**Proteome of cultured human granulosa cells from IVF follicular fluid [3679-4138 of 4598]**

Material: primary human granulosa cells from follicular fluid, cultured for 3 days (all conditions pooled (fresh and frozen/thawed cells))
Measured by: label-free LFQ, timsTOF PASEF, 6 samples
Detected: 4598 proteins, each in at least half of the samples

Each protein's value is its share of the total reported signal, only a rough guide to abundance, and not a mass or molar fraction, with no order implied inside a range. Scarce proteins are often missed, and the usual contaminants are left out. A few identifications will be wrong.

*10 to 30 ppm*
gene	protein
ABCA1	Phospholipid-transporting ATPase ABCA1
ABRAXAS2	BRISC complex subunit Abraxas 2
ACE	Angiotensin-converting enzyme
ACOT13	Acyl-coenzyme A thioesterase 13
AFF4	AF4/FMR2 family member 4
AGPAT3	1-acyl-sn-glycerol-3-phosphate acyltransferase gamma
AKT2	RAC-beta serine/threonine-protein kinase
ARHGAP21	Rho GTPase-activating protein 21
ARHGEF40	Rho guanine nucleotide exchange factor 40
ARID1B	AT-rich interactive domain-containing protein 1B
ARL15	ADP-ribosylation factor-like protein 15
ARL2	ADP-ribosylation factor-like protein 2
ARRB1	Beta-arrestin-1
ATRN	Attractin
AUH	Methylglutaconyl-CoA hydratase, mitochondrial
B3GALT6	Beta-1,3-galactosyltransferase 6
BAD	Bcl2-associated agonist of cell death
BCAP29	B-cell receptor-associated protein 29
BDH1	D-beta-hydroxybutyrate dehydrogenase, mitochondrial
BYSL	Bystin
C2CD5	C2 domain-containing protein 5
C4A	Complement C4-A
C6orf120	UPF0669 protein C6orf120
C8orf33	UPF0488 protein C8orf33
CA5B	Carbonic anhydrase 5B, mitochondrial
CASP9	Caspase-9
CBFB	Core-binding factor subunit beta
CCDC43	Coiled-coil domain-containing protein 43
CCDC8	Coiled-coil domain-containing protein 8
CCDC93	Coiled-coil domain-containing protein 93
CDC16	Cell division cycle protein 16 homolog
CDC23	Cell division cycle protein 23 homolog
CDC27	Cell division cycle protein 27 homolog
CDC42EP4	Cdc42 effector protein 4
CDKN1B	Cyclin-dependent kinase inhibitor 1B
CENPV	Centromere protein V
CHKB	Choline/ethanolamine kinase
CLK3	Dual specificity protein kinase CLK3
CLMP	CXADR-like membrane protein
CMC1	COX assembly mitochondrial protein homolog
CMTR1	Cap-specific mRNA (nucleoside-2'-O-)-methyltransferase 1
CNOT10	CCR4-NOT transcription complex subunit 10
COL5A2	Collagen alpha-2(V) chain
COL6A2	Collagen alpha-2(VI) chain
COMMD5	COMM domain-containing protein 5
COX15	Heme A synthase COX15
CPNE2	Copine-2
CRYBG3	Very large A-kinase anchor protein
CSRP2	Cysteine and glycine-rich protein 2
CTDNEP1	CTD nuclear envelope phosphatase 1
CTIF	CBP80/20-dependent translation initiation factor
CUSTOS	Protein CUSTOS
CYBC1	Cytochrome b-245 chaperone 1
CYLD	Ubiquitin carboxyl-terminal hydrolase CYLD
CYP17A1	Steroid 17-alpha-hydroxylase/17,20 lyase
CYRIA	CYFIP-related Rac1 interactor A
DCTN6	Dynactin subunit 6
DDX10	Probable ATP-dependent RNA helicase DDX10
DDX47	Probable ATP-dependent RNA helicase DDX47
DDX54	ATP-dependent RNA helicase DDX54
DENND10	DENN domain-containing protein 10
DHX16	Pre-mRNA-splicing factor ATP-dependent RNA helicase DHX16
DHX57	Putative ATP-dependent RNA helicase DHX57
DHX8	ATP-dependent RNA helicase DHX8
DIDO1	Death-inducer obliterator 1
DNAAF10	Dynein axonemal assembly factor 10
DNMT1	DNA (cytosine-5)-methyltransferase 1
DNMT3A	DNA (cytosine-5)-methyltransferase 3A
DOCK10	Dedicator of cytokinesis protein 10
DTD1	D-aminoacyl-tRNA deacylase 1
DTX3L	E3 ubiquitin-protein ligase DTX3L
ECM1	Extracellular matrix protein 1
ENOSF1	Mitochondrial enolase superfamily member 1
ERCC2	General transcription and DNA repair factor IIH helicase subunit XPD
EXOSC3	Exosome complex component RRP40
F3	Tissue factor
FADD	FAS-associated death domain protein
FAM50A	Protein FAM50A
FAM91A1	Protein FAM91A1
FASTKD5	FAST kinase domain-containing protein 5, mitochondrial
FLRT2	Leucine-rich repeat transmembrane protein FLRT2
FRMD6	FERM domain-containing protein 6
GABARAPL2	Gamma-aminobutyric acid receptor-associated protein-like 2
GDAP1	Ganglioside-induced differentiation-associated protein 1
GET4	Golgi to ER traffic protein 4 homolog
GHITM	Growth hormone-inducible transmembrane protein
GMPR2	GMP reductase 2
GNPDA2	Glucosamine-6-phosphate deaminase 2
GPATCH8	G patch domain-containing protein 8
GPX4	Phospholipid hydroperoxide glutathione peroxidase GPX4
GSPT2	Eukaryotic peptide chain release factor GTP-binding subunit ERF3B
GTF2E2	Transcription initiation factor IIE subunit beta
GTF3C5	General transcription factor 3C polypeptide 5
GTPBP10	GTP-binding protein 10
GUF1	Translation factor GUF1, mitochondrial
HIKESHI	Protein Hikeshi
HMGXB4	HMG domain-containing protein 4
HNMT	Histamine N-methyltransferase
HSPBP1	Hsp70-binding protein 1
IBTK	Inhibitor of Bruton tyrosine kinase
IDUA	Alpha-L-iduronidase
IER3IP1	Immediate early response 3-interacting protein 1
IFT27	Intraflagellar transport protein 27 homolog
KCMF1	E3 ubiquitin-protein ligase KCMF1
KCTD21	BTB/POZ domain-containing protein KCTD21
KDM3A	Lysine-specific demethylase 3A
KIFAP3	Kinesin-associated protein 3
KRI1	Protein KRI1 homolog
KRR1	KRR1 small subunit processome component homolog
L2HGDH	L-2-hydroxyglutarate dehydrogenase, mitochondrial
LANCL2	LanC-like protein 2
LPIN2	Phosphatidate phosphatase LPIN2
LRRC40	Leucine-rich repeat-containing protein 40
LTV1	Protein LTV1 homolog
LUM	Lumican
LUZP1	Leucine zipper protein 1
MAN2C1	Alpha-mannosidase 2C1
MANBA	Beta-mannosidase
MAP3K5	Mitogen-activated protein kinase kinase kinase 5
MAPK3	Mitogen-activated protein kinase 3
MAT2B	Methionine adenosyltransferase 2 subunit beta
MBD3	Methyl-CpG-binding domain protein 3
MCRIP2	MAPK regulated corepressor interacting protein 2
MELTF	Melanotransferrin
MEPCE	7SK snRNA methylphosphate capping enzyme
MFAP1	Microfibrillar-associated protein 1
MGST2	Microsomal glutathione S-transferase 2
MMAA	Methylmalonic aciduria type A protein, mitochondrial
MNAT1	CDK-activating kinase assembly factor MAT1
MRAP	Melanocortin-2 receptor accessory protein
MRPL19	Large ribosomal subunit protein bL19m
MRPL23	Large ribosomal subunit protein uL23m
MRPL41	Large ribosomal subunit protein mL41
MRPL42	Large ribosomal subunit protein mL42
MRPL47	Large ribosomal subunit protein uL29m
MRPL53	Large ribosomal subunit protein mL53
MRPS10	Small ribosomal subunit protein uS10m
MRPS5	Small ribosomal subunit protein uS5m
MTX3	Metaxin-3
MYH11	Myosin-11
MYL6B	Myosin light chain 6B
NACAD	NAC-alpha domain-containing protein 1
NAT1	Arylamine N-acetyltransferase 1
NCALD	Neurocalcin-delta
NELFE	Negative elongation factor E
NFKB1	Nuclear factor NF-kappa-B p105 subunit
NFX1	Transcriptional repressor NF-X1
NIF3L1	NIF3-like protein 1
NLRX1	NLR family member X1
NME7	Nucleoside diphosphate kinase homolog 7
NMNAT1	Nicotinamide/nicotinic acid mononucleotide adenylyltransferase 1
NOSIP	Nitric oxide synthase-interacting protein
NPC2	NPC intracellular cholesterol transporter 2
NT5C	5'(3')-deoxyribonucleotidase, cytosolic type
NTMT1	N-terminal Xaa-Pro-Lys N-methyltransferase 1
OSBPL1A	Oxysterol-binding protein-related protein 1
OSGEP	tRNA N6-adenosine threonylcarbamoyltransferase
OTUD6B	Deubiquitinase OTUD6B
OXR1	Oxidation resistance protein 1
PARP10	Protein mono-ADP-ribosyltransferase PARP10
PCK2	Phosphoenolpyruvate carboxykinase [GTP], mitochondrial
PCYOX1L	Prenylcysteine oxidase 1-like
PDXP	Chronophin
PEG3	Paternally-expressed gene 3 protein
PEX26	Peroxisome assembly protein 26
PEX3	Peroxisomal biogenesis factor 3
PEX5	Peroxisomal targeting signal 1 receptor
PHF10	PHD finger protein 10
PHYHD1	Phytanoyl-CoA dioxygenase domain-containing protein 1
PIGQ	Phosphatidylinositol N-acetylglucosaminyltransferase subunit Q
PIK3R1	Phosphatidylinositol 3-kinase regulatory subunit alpha
PJA2	E3 ubiquitin-protein ligase Praja-2
PKN1	Serine/threonine-protein kinase N1
PLCD1	1-phosphatidylinositol 4,5-bisphosphate phosphodiesterase delta-1
PNPLA4	Patatin-like phospholipase domain-containing protein 4
PODXL	Podocalyxin
POF1B	Protein POF1B
POLD1	DNA polymerase delta catalytic subunit
POLR1E	DNA-directed RNA polymerase I subunit RPA49
PPHLN1	Periphilin-1
PPM1L	Protein phosphatase 1L
PPP1R9A	Neurabin-1
PPP2R5C	Serine/threonine-protein phosphatase 2A 56 kDa regulatory subunit gamma isoform
PREPL	Prolyl endopeptidase-like
PRKCD	Protein kinase C delta type
PRKCI	Protein kinase C iota type
PRMT3	Protein arginine N-methyltransferase 3
PRPF38A	Pre-mRNA-splicing factor 38A
PRXL2B	Prostamide/prostaglandin F synthase
PTDSS1	Phosphatidylserine synthase 1
PTGR2	Prostaglandin reductase 2
PTPRA	Receptor-type tyrosine-protein phosphatase alpha
PTX3	Pentraxin-related protein PTX3
RAB11FIP1	Rab11 family-interacting protein 1
RAB22A	Ras-related protein Rab-22A
RAB29	Ras-related protein Rab-7L1
RAB3B	Ras-related protein Rab-3B
RCC1L	RCC1-like G exchanging factor-like protein
RFC3	Replication factor C subunit 3
RFC5	Replication factor C subunit 5
RMND5A	E3 ubiquitin-protein transferase RMND5A
RNF31	E3 ubiquitin-protein ligase RNF31
ROCK1	Rho-associated protein kinase 1
RP2	Protein XRP2
RPRD1A	Regulation of nuclear pre-mRNA domain-containing protein 1A
RRAS2	Ras-related protein R-Ras2
RSPRY1	RING finger and SPRY domain-containing protein 1
RTCA	RNA 3'-terminal phosphate cyclase
SARDH	Sarcosine dehydrogenase, mitochondrial
SDHC	Succinate dehydrogenase cytochrome b560 subunit, mitochondrial
SDR39U1	Epimerase family protein SDR39U1
SHPK	Sedoheptulokinase
SIPA1L1	Signal-induced proliferation-associated 1-like protein 1
SLC23A2	Solute carrier family 23 member 2
SLC30A5	Proton-coupled zinc antiporter SLC30A5
SLC30A9	Proton-coupled zinc antiporter SLC30A9, mitochondrial
SLC44A1	Choline transporter-like protein 1
SLC4A1AP	Kanadaptin
SLC66A2	Solute carrier family 66 member 2
SMARCA2	SWI/SNF-related matrix-associated actin-dependent regulator of chromatin subfamily A member 2
SMYD2	N-lysine methyltransferase SMYD2
SMYD3	Histone-lysine N-methyltransferase SMYD3
SMYD5	Protein-lysine N-trimethyltransferase SMYD5
SNX12	Sorting nexin-12
SOWAHC	Ankyrin repeat domain-containing protein SOWAHC
SPAST	Spastin
SPECC1	Cytospin-B
SRC	Proto-oncogene tyrosine-protein kinase Src
SRXN1	Sulfiredoxin-1
STAG1	Cohesin subunit SA-1
STK10	Serine/threonine-protein kinase 10
STK38	Serine/threonine-protein kinase 38
STRIP1	Striatin-interacting protein 1
STRN4	Striatin-4
STX2	Syntaxin-2
TAB3	TGF-beta-activated kinase 1 and MAP3K7-binding protein 3
TBC1D22A	TBC1 domain family member 22A
TBL1X/TBL1Y	F-box-like/WD repeat-containing protein TBL1X
THOC7	THO complex subunit 7
TMEM106B	Transmembrane protein 106B
TNFAIP3	Tumor necrosis factor alpha-induced protein 3
TRAPPC12	Trafficking protein particle complex subunit 12
TRAPPC13	Trafficking protein particle complex subunit 13
TRIM24	Transcription intermediary factor 1-alpha
TSC2	Tuberin
TSPYL5	Testis-specific Y-encoded-like protein 5
TSTD1	Thiosulfate:glutathione sulfurtransferase
TTC19	Tetratricopeptide repeat protein 19, mitochondrial
TYMP	Thymidine phosphorylase
UBE2Q1	Ubiquitin-conjugating enzyme E2 Q1
UBE4B	Ubiquitin conjugation factor E4 B
UBR5	E3 ubiquitin-protein ligase UBR5
USP19	Ubiquitin carboxyl-terminal hydrolase 19
USP30	Ubiquitin carboxyl-terminal hydrolase 30
USP4	Ubiquitin carboxyl-terminal hydrolase 4
USP8	Ubiquitin carboxyl-terminal hydrolase 8
UTP18	U3 small nucleolar RNA-associated protein 18 homolog
WAPL	Wings apart-like protein homolog
WASH3P/WASH2P/WASHC1/…	Putative WAS protein family homolog 3
WDR4	tRNA (guanine-N(7)-)-methyltransferase non-catalytic subunit WDR4
WIZ	Protein Wiz
WWOX	WW domain-containing oxidoreductase
XRCC1	DNA repair protein XRCC1
YOD1	Ubiquitin thioesterase OTU1
ZDHHC5	Palmitoyltransferase ZDHHC5
ZNF148	Zinc finger protein 148
ZSCAN18	Zinc finger and SCAN domain-containing protein 18

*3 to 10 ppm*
gene	description
ADISSP	Adipose-secreted signaling protein
AGAP3	Arf-GAP with GTPase, ANK repeat and PH domain-containing protein 3
AGFG2	Arf-GAP domain and FG repeat-containing protein 2
ANAPC4	Anaphase-promoting complex subunit 4
ANKIB1	Ankyrin repeat and IBR domain-containing protein 1
ANKMY2	Ankyrin repeat and MYND domain-containing protein 2
ANKRD22	Ankyrin repeat domain-containing protein 22
APAF1	Apoptotic protease-activating factor 1
ARAF	Serine/threonine-protein kinase A-Raf
ARB2A	Cotranscriptional regulator ARB2A
ARFIP2	Arfaptin-2
ARHGEF18	Rho guanine nucleotide exchange factor 18
ARPC1A	Actin-related protein 2/3 complex subunit 1A
ATG9A	Autophagy-related protein 9A
ATR	Serine/threonine-protein kinase ATR
BAG3	BAG family molecular chaperone regulator 3
BLOC1S6	Biogenesis of lysosome-related organelles complex 1 subunit 6
BRAP	BRCA1-associated protein
BRAT1	Integrator complex assembly factor BRAT1
BRD7	Bromodomain-containing protein 7
BRI3BP	BRI3-binding protein
C1GALT1	Glycoprotein-N-acetylgalactosamine 3-beta-galactosyltransferase 1
CAMSAP2	Calmodulin-regulated spectrin-associated protein 2
CCDC91	Coiled-coil domain-containing protein 91
CCNDBP1	Cyclin-D1-binding protein 1
CCNT1	Cyclin-T1
CD2BP2	CD2 antigen cytoplasmic tail-binding protein 2
CD74	HLA class II histocompatibility antigen gamma chain
CD99L2	CD99 antigen-like protein 2
CDK12	Cyclin-dependent kinase 12
CEP43	Centrosomal protein 43
CMSS1	Protein CMSS1
CNNM3	Metal transporter CNNM3
CNOT3	CCR4-NOT transcription complex subunit 3
CNOT9	CCR4-NOT transcription complex subunit 9
COMTD1	Catechol O-methyltransferase domain-containing protein 1
CPVL	Probable serine carboxypeptidase CPVL
CRYZL1	Quinone oxidoreductase-like protein 1
DAB2	Disabled homolog 2
DCAF11	DDB1- and CUL4-associated factor 11
DCTN5	Dynactin subunit 5
DEK	Protein DEK
DLG5	Disks large homolog 5
DNAJB14	DnaJ homolog subfamily B member 14
DNAJC9	DnaJ homolog subfamily C member 9
ENPP1	Ectonucleotide pyrophosphatase/phosphodiesterase family member 1
EPHA4	Ephrin type-A receptor 4
ERCC4	DNA repair endonuclease XPF
ERO1B	ERO1-like protein beta
EXT2	Exostosin-2
FAHD2A	Oxaloacetate tautomerase FAHD2A, mitochondrial
FAM219A	Protein FAM219A
FARS2	Phenylalanine--tRNA ligase, mitochondrial
FBN1	Fibrillin-1
FBXW8	F-box/WD repeat-containing protein 8
FCGRT	IgG receptor FcRn large subunit p51
FCSK	L-fucose kinase
FHIP2B	FHF complex subunit HOOK-interacting protein 2B
FMNL2	Formin-like protein 2
FRRS1	Ferric-chelate reductase 1
FTSJ1	tRNA (cytidine(32)/guanosine(34)-2'-O)-methyltransferase
G6PC3	Glucose-6-phosphatase 3
GEMIN6	Gem-associated protein 6
GGA2	ADP-ribosylation factor-binding protein GGA2
GLIPR2	Golgi-associated plant pathogenesis-related protein 1
GNG7	Guanine nucleotide-binding protein G(I)/G(S)/G(O) subunit gamma-7
GNPNAT1	Glucosamine 6-phosphate N-acetyltransferase
GRAMD2B	GRAM domain-containing protein 2B
GSK3A	Glycogen synthase kinase-3 alpha
GSTA3	Glutathione S-transferase A3
HGH1	Protein HGH1 homolog
HIF1AN	Hypoxia-inducible factor 1-alpha inhibitor
HIGD2A	HIG1 domain family member 2A, mitochondrial
HLA-DRA	HLA class II histocompatibility antigen, DR alpha chain
HMGN1	Non-histone chromosomal protein HMG-14
HOMER1	Homer protein homolog 1
HPF1	Histone PARylation factor 1
HYPK	Huntingtin-interacting protein K
INPP5K	Inositol polyphosphate 5-phosphatase K
IREB2	Iron-responsive element-binding protein 2
ISCA1	Iron-sulfur cluster assembly 1 homolog, mitochondrial
KDM3B	Lysine-specific demethylase 3B
KLHL22	Kelch-like protein 22
LARP4B	La-related protein 4B
LSR	Lipolysis-stimulated lipoprotein receptor
LYRM4	LYR motif-containing protein 4
LZIC	Protein LZIC
LZTFL1	Leucine zipper transcription factor-like protein 1
MAK16	Protein MAK16 homolog
MALSU1	Mitochondrial assembly of ribosomal large subunit protein 1
MAN1A1	Mannosyl-oligosaccharide 1,2-alpha-mannosidase IA
MED10	Mediator of RNA polymerase II transcription subunit 10
MED23	Mediator of RNA polymerase II transcription subunit 23
METTL15	12S rRNA N(4)-cytidine methyltransferase METTL15
METTL26	Methyltransferase-like 26
MKRN2	E3 ubiquitin-protein ligase makorin-2
MLH1	DNA mismatch repair protein Mlh1
MPG	DNA-3-methyladenine glycosylase
MPP1	55 kDa erythrocyte membrane protein
MRPL58	Large ribosomal subunit protein mL62
MSH3	DNA mismatch repair protein Msh3
MT-ND2	NADH-ubiquinone oxidoreductase chain 2
MTIF3	Translation initiation factor IF-3, mitochondrial
MYZAP	Myocardial zonula adherens protein
NCK2	Cytoplasmic protein NCK2
NCOA6	Nuclear receptor coactivator 6
NDUFA11	NADH dehydrogenase [ubiquinone] 1 alpha subcomplex subunit 11
NDUFS5	NADH dehydrogenase [ubiquinone] iron-sulfur protein 5
NGDN	Neuroguidin
NOP14	Nucleolar protein 14
NOP16	Nucleolar protein 16
NOSTRIN	Nostrin
NRP1	Neuropilin-1
NUS1	Dehydrodolichyl diphosphate synthase complex subunit NUS1
PAIP2	Polyadenylate-binding protein-interacting protein 2
PAPOLA	Poly(A) polymerase alpha
PARP9	Protein mono-ADP-ribosyltransferase PARP9
PBX1	Pre-B-cell leukemia transcription factor 1
PDCL3	Phosducin-like protein 3
PFDN4	Prefoldin subunit 4
PGAP6	Post-GPI attachment to proteins factor 6
PIK3R4	Phosphoinositide 3-kinase regulatory subunit 4
PLA2G4D	Cytosolic phospholipase A2 delta
PLEKHM2	Pleckstrin homology domain-containing family M member 2
PPM1A	Protein phosphatase 1A
PPP2R2D	Serine/threonine-protein phosphatase 2A 55 kDa regulatory subunit B delta isoform
PPP6R2	Serine/threonine-protein phosphatase 6 regulatory subunit 2
PRCC	Proline-rich protein PRCC
PRKAB1	5'-AMP-activated protein kinase subunit beta-1
PTER	N-acetyltaurine hydrolase
RAB13	Ras-related protein Rab-13
RABGEF1	Rab5 GDP/GTP exchange factor
RABL3	Rab-like protein 3
RALBP1	RalA-binding protein 1
RAPH1	Ras-associated and pleckstrin homology domains-containing protein 1
RASA4/RASA4B	Ras GTPase-activating protein 4
RASAL2	Ras GTPase-activating protein nGAP
RB1	Retinoblastoma-associated protein
RBX1	E3 ubiquitin-protein ligase RBX1
RING1	E3 ubiquitin-protein ligase RING1
RIOX1	Ribosomal oxygenase 1
RNF181	E3 ubiquitin-protein ligase RNF181
RTF1	RNA polymerase-associated protein RTF1 homolog
SCEL	Sciellin
SELENOM	Selenoprotein M
SEPTIN8	Septin-8
SETD3	Actin-histidine N-methyltransferase
SLC26A11	Sodium-independent sulfate anion transporter
SLC38A2	Sodium-coupled neutral amino acid symporter 2
SLU7	Pre-mRNA-splicing factor SLU7
SNX14	Sorting nexin-14
SREBF2	Sterol regulatory element-binding protein 2
SRSF2/SRSF8	Serine/arginine-rich splicing factor 2
SRSF5	Serine/arginine-rich splicing factor 5
STAT5B/STAT5A	Signal transducer and activator of transcription 5B
STS	Steryl-sulfatase
SYNJ2	Synaptojanin-2
TBC1D10B	TBC1 domain family member 10B
TBCC	Tubulin-specific chaperone C
TCAF2	TRPM8 channel-associated factor 2
TCEAL4	Transcription elongation factor A protein-like 4
TK2	Thymidine kinase 2, mitochondrial
TM7SF3	Transmembrane 7 superfamily member 3
TMBIM6	Bax inhibitor 1
TMEM135	Transmembrane protein 135
TMEM175	Endosomal/lysosomal proton channel TMEM175
TMEM201	Transmembrane protein 201
TMEM68	DGAT1/2-independent enzyme synthesizing storage lipids
TMUB1	Transmembrane and ubiquitin-like domain-containing protein 1
TP53I11	Tumor protein p53-inducible protein 11
TPK1	Thiamine pyrophosphokinase 1
TPST1	Protein-tyrosine sulfotransferase 1
TRAPPC9	Trafficking protein particle complex subunit 9
TRMT112	Multifunctional methyltransferase subunit TRM112-like protein
TSR1	Pre-rRNA-processing protein TSR1 homolog
TTI1	TELO2-interacting protein 1 homolog
TXNDC9	Thioredoxin domain-containing protein 9
UBR3	E3 ubiquitin-protein ligase UBR3
UPF2	Regulator of nonsense transcripts 2
UQCC2	Ubiquinol-cytochrome c reductase complex assembly factor 2
UXS1	UDP-glucuronic acid decarboxylase 1
VARS2	Valine--tRNA ligase, mitochondrial
VIPAS39	Spermatogenesis-defective protein 39 homolog
VPS13D	Intermembrane lipid transfer protein VPS13D
VPS50	Syndetin
WDR74	WD repeat-containing protein 74
WIPI1	WD repeat domain phosphoinositide-interacting protein 1
XPC	DNA repair protein complementing XP-C cells
XPR1	Solute carrier family 53 member 1
XRCC4	DNA repair protein XRCC4
XXYLT1	Xyloside xylosyltransferase 1
ZC3H7A	Zinc finger CCCH domain-containing protein 7A
ZKSCAN1	Zinc finger protein with KRAB and SCAN domains 1